== Mus musculus Myo5a, Unconventional myosin-Va (entries 1 to 185 of 371) ==

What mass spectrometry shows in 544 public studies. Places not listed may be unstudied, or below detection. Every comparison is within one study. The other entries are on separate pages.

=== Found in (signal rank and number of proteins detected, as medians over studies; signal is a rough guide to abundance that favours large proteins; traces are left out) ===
B16 cells | #36 of 5600 (1 study)
prefrontal cortex | #62 of 5600 (4 studies, 24 to 120)
ventral tegmental area | #70 of 3200 (1 study)
cortical neurons (Mus musculus with West Nile virus) | #120 of 4800 (1 study)
medial prefrontal cortex | #87 of 2400 (1 study)
thalamus | #150 of 5200 (2 studies, 43 to 260)
embryo head | #180 of 7400 (1 study)
NSC-34 cells | #200 of 6300 (1 study)
B16-F10 cells | #240 of 7400 (1 study)
mixed forebrain culture | #160 of 3300 (1 study)
cortical astrocytes | #240 of 6500 (1 study)
spinal cord stem cell cultures | #220 of 4900 (1 study)
forebrain | #230 of 4700 (2 studies, 220 to 240)
brain | #230 of 4400 (45 studies, middle half 99 to 570)
cerebral cortex | #240 of 4400 (16 studies, middle half 120 to 400)
cortical neurons | #260 of 4900 (9 studies, middle half 130 to 680)
hippocampus | #250 of 4100 (46 studies, middle half 140 to 530)
N9 microglia | #310 of 6300 (1 study)
primary neurons | #280 of 5000 (2 studies)
frontal cortex | #290 of 5400 (2 studies, 170 to 410)
hippocampal slice culture | #180 of 1800 (1 study)
tendon | #200 of 2300 (1 study)
Purkinje cells | #220 of 2600 (1 study)
cortex | #230 of 2500 (5 studies, 65 to 3500)
motor cortex | #220 of 2100 (1 study)
striatum | #360 of 4700 (11 studies, middle half 230 to 480)
ML-1 cells | #440 of 7000 (1 study)
olfactory bulb | #320 of 3600 (3 studies, 230 to 460)
preosteoclasts | #440 of 5600 (1 study)
dorsal root ganglion macrophages | #270 of 1900 (1 study)
spinal cord neural stem cells | #480 of 5400 (1 study)
cortico-hippocampal neurons | #420 of 3800 (1 study)
hypothalamus | #450 of 3900 (9 studies, middle half 360 to 620)
neocortex | #520 of 5100 (1 study)
nucleus accumbens | #310 of 1700 (4 studies, 160 to 1700)
hippocampal neurons | #640 of 7300 (2 studies, 340 to 940)
medial forebrain bundle | #290 of 1500 (1 study)
ventral mesencephalon | #290 of 1500 (1 study)
caudate putamen | #290 of 1500 (1 study)
lung tumor | #540 of 5000 (2 studies, 350 to 730)
spinal cord macrophages | #710 of 8400 (1 study)
midbrain | #560 of 5100 (1 study)
MH22a cells | #640 of 6300 (1 study)
neural retina | #650 of 6200 (2 studies, 260 to 1000)
marginal zone B cells | #600 of 4900 (1 study)
splenic marginal zone B cells | #600 of 4900 (1 study)
retina | #530 of 3800 (14 studies, middle half 270 to 960)
dentate gyrus | #550 of 3800 (2 studies, 490 to 600)
cerebellum | #540 of 3500 (12 studies, middle half 400 to 620)
brainstem | #660 of 5000 (2 studies, 500 to 810)
spinal cord | #540 of 3300 (6 studies, 270 to 710)
cultured hippocampal neurons | #640 of 4400 (1 study)
hippocampal CA pyramidal cell layer | #670 of 3800 (1 study)
cancer-associated fibroblasts | #840 of 5500 (1 study)
cortical GFP-negative cells | #680 of 3200 (1 study)
forebrain excitatory neurons | #830 of 4700 (1 study)
blood myeloid cells | #950 of 6000 (1 study)
corpus callosum | #880 of 5100 (2 studies, 190 to 1600)
immortalized macrophages | #760 of 3400 (2 studies, 670 to 860)
macrophages | #970 of 5500 (2 studies, 710 to 1200)
MIN6 cells | #990 of 5600 (2 studies, 340 to 1600)
lung fibroblasts | #1100 of 7100 (1 study)
dentate gyrus granule cell layer | #850 of 3700 (1 study)
pancreatic epithelial cells | #1000 of 5400 (1 study)
dorsal root ganglion | #1300 of 7900 (3 studies, 230 to 1500)
calvaria | #980 of 4600 (1 study)
mesangial cells | #880 of 3500 (1 study)
Hoxb8-derived macrophages | #1100 of 5100 (2 studies, 500 to 1700)
LLC cells | #1100 of 5500 (1 study)
bone marrow neutrophils | #970 of 4000 (3 studies, 680 to 1300)
alveolar macrophages | #990 of 4000 (1 study)
hippocampal graft (Homo sapiens with Mus musculus) | #1400 of 7600 (1 study)
pancreatic islets | #1300 of 7200 (4 studies, 980 to 2000)
fibroblasts | #1300 of 6400 (2 studies, 810 to 1700)
lymph node T cells | #1300 of 7000 (1 study)
sciatic nerve | #1300 of 6400 (5 studies, 1100 to 2000)
pancreatic cancer cells | #1400 of 7100 (1 study)
E0771 cells | #1300 of 6000 (1 study)
suprachiasmatic nucleus | #670 of 1500 (1 study)
bone marrow-derived macrophages | #1100 of 4300 (12 studies, middle half 460 to 1700)
NCU10K cells | #1100 of 3600 (1 study)
RIL-175 cells | #790 of 1900 (1 study)
somites | #1600 of 7500 (1 study)
Th17 cells | #1500 of 6000 (1 study)
cortical cultures (Mus musculus with Human alphaherpesvirus 1) | #1200 of 4100 (1 study)
anterior presomitic mesoderm | #1700 of 7500 (1 study)
primary myoblasts | #1400 of 5000 (2 studies, 1200 to 1600)
spermatocytes | #1600 of 7000 (1 study)
posterior presomitic mesoderm | #1700 of 7400 (1 study)
glomerular endothelial cells | #1300 of 4000 (1 study)
cortical cultures | #1300 of 4200 (1 study)
activated B cells | #1800 of 7800 (2 studies, 1700 to 1900)
bone marrow-derived dendritic cells (Mus musculus with Murine coronavirus) | #1000 of 2600 (1 study)
synovial fluid cells | #1200 of 3100 (1 study)
lung neutrophils | #1300 of 4000 (2 studies, 940 to 1700)
osteoclasts | #1200 of 3400 (1 study)
microglia | #1700 of 7000 (5 studies, 580 to 4100)
oocytes | #1200 of 3600 (5 studies, 1000 to 1700)
embryonic cerebral cortex | #1600 of 6200 (2 studies, 1100 to 2200)
embryonic fibroblasts | #1700 of 6400 (21 studies, middle half 1100 to 2400)
C2C12 cells | #1700 of 6100 (2 studies, 1400 to 1900)
podocytes | #1600 of 5500 (2 studies, 970 to 2200)
bone marrow-derived dendritic cells | #1200 of 2900 (2 studies, 960 to 1400)
LM3 cells | #1600 of 5800 (1 study)
cortical projection neurons | #820 of 1400 (1 study)
T cells | #1900 of 7400 (1 study)
cultured microglia | #1800 of 7000 (1 study)
γδT17 cells | #1700 of 6100 (1 study)
cecal submucosal edema | #1000 of 2100 (1 study)
head | #1700 of 5800 (1 study)
B cells | #1700 of 6000 (3 studies, 160 to 1900)
muscle stem cells | #1900 of 6900 (1 study)
AML cells | #1700 of 5600 (1 study)
spleen B cells | #1800 of 5900 (2 studies, 1600 to 1900)
pericytes | #1600 of 5000 (1 study)
kidney medullary cells | #1500 of 4200 (1 study)
tenocytes | #1800 of 6200 (1 study)
Neuro-2a cells | #2000 of 6900 (3 studies, 1900 to 2800)
round spermatids | #2000 of 7000 (1 study)
peritoneal mast cells | #1600 of 4700 (1 study)
RAW264.7 cells | #1700 of 5100 (4 studies, 880 to 2300)
mini-oocytes | #1900 of 6000 (1 study)
peritoneal exudate cells | #1700 of 4700 (1 study)
spermatogonia | #2100 of 7300 (1 study)
neural stem cells | #1500 of 4000 (3 studies, 490 to 1700)
activated CD4+ T cells | #1600 of 4600 (2 studies, 1400 to 1900)
mast cells | #2000 of 6600 (1 study)
IMG microglial cells | #2200 of 7700 (2 studies)
iKras PDAC cells | #1800 of 5100 (1 study)
full-grown oocytes | #1500 of 3800 (2 studies, 1300 to 1800)
NIH-3T3 cells | #1800 of 5300 (6 studies, 880 to 2300)
Y1 cells | #1500 of 3400 (1 study)
cytotoxic T cells | #2100 of 6600 (5 studies, 1600 to 3100)
immortalized bone marrow-derived macrophages | #1800 of 4800 (4 studies, 1300 to 2400)
bone marrow monocytes | #1700 of 4100 (1 study)
hematopoietic progenitor cells | #2100 of 6600 (1 study)
spleen T cells | #1500 of 3300 (1 study)
testis | #2200 of 7200 (5 studies, 150 to 5600)
bEnd.3 cells | #1900 of 5300 (2 studies, 1500 to 2400)
bone marrow-derived macrophages (Mus musculus with Mycobacterium avium) | #1200 of 2100 (1 study)
lung adenocarcinoma cells | #2000 of 5500 (1 study)
retinal progenitor cells | #1900 of 4700 (1 study)
inhibitory forebrain neurons | #1700 of 3800 (1 study)
BV-2 cells | #2100 of 6100 (4 studies, 1100 to 2400)
lymph node fibroblastic reticular cells | #1400 of 2800 (1 study)
bone marrow inflammatory monocytes | #2300 of 6700 (1 study)
embryo | #2000 of 5400 (2 studies, 2000 to 2100)
TtT/GF cells | #1200 of 2000 (1 study)
femur | #2200 of 6200 (1 study)
CLU177 cells | #1800 of 4100 (1 study)
MutuDC cells | #2200 of 6400 (1 study)
brown adipose tissue | #2000 of 5400 (4 studies, 530 to 4500)
Ba/F3 cells | #2000 of 5300 (2 studies, 1900 to 2200)
neural progenitor cells | #1900 of 4600 (2 studies, 610 to 3200)
Hoxb8-derived neutrophils | #1800 of 3900 (1 study)
blood progenitor cells | #2600 of 8300 (1 study)
Th2 cells | #2400 of 7200 (2 studies, 2300 to 2600)
GT1-7 cells | #1900 of 4200 (1 study)
circle of Willis | #1800 of 4000 (1 study)
astrocytes | #2400 of 6800 (2 studies, 1100 to 3800)
gonadal white adipocytes | #2600 of 7600 (1 study)
thymus | #2600 of 7900 (2 studies, 2000 to 3300)
3T3-L1 adipocytes | #1600 of 3000 (1 study)
cortical thymic epithelial cells | #1600 of 2900 (1 study)
brain endothelial cells | #2400 of 6400 (2 studies, 400 to 4400)
colon epithelial cells | #2400 of 6200 (2 studies, 1500 to 3300)
skin | #2300 of 5400 (2 studies, 1400 to 3100)
pelvis | #2400 of 6100 (1 study)
paw skin | #2600 of 6900 (2 studies, 2300 to 2800)
kidney | #2800 of 7900 (5 studies, 710 to 4200)
skin fibroblasts | #2300 of 5400 (1 study)
forearm bone | #2500 of 6400 (1 study)
tail tendon | #1500 of 2300 (1 study)
pulmonary artery smooth muscle cells | #1500 of 2200 (1 study)
spleen | #2600 of 6600 (7 studies, 2100 to 4800)
right atrium | #2400 of 5500 (1 study)
activated splenocytes | #2300 of 5000 (1 study)
J774A.1 cells | #2500 of 5900 (1 study)
quadriceps muscle | #1900 of 3100 (1 study)
calvarial osteoblasts | #2300 of 4800 (1 study)
left atrium | #2600 of 5500 (1 study)
pancreas | #2900 of 7000 (3 studies, 1800 to 4100)
BMA3.1A7 cells | #2600 of 5500 (1 study)
late 2-cell embryo | #2600 of 5200 (2 studies, 2500 to 2600)
peritoneal macrophages | #3000 of 6800 (1 study)